Title: Cricetulus griseus I79_006093, Protein LTV1 homolog [G3H6X3]

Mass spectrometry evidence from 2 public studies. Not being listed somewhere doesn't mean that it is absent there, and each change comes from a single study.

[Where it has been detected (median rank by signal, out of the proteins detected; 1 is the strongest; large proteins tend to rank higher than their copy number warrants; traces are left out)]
CHO-K1 cells: no. 1700 of 5000 (2 studies)
CHO-K1GS cells: no. 3100 of 4700 (1 study)

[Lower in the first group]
stationary phase (168 h) vs exponential growth phase (96 h) [non-antibody-producing CHO-K1GS cells grown in shake-flask culture]: 2.3x (n=4)